**5564858, Chromobox-like protein 1 in Aedes aegypti [Q1HQQ4]**

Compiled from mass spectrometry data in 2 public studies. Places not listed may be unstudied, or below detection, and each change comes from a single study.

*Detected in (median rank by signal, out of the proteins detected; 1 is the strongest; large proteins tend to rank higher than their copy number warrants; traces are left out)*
midgut	#1200 of 2900 (1 study)
testis (Aedes aegypti with Wolbachia pipientis)	#1200 of 2400 (1 study)

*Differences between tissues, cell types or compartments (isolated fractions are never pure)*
early embryo vs testis [Aedes aegypti]: quantified only in testis (n=3)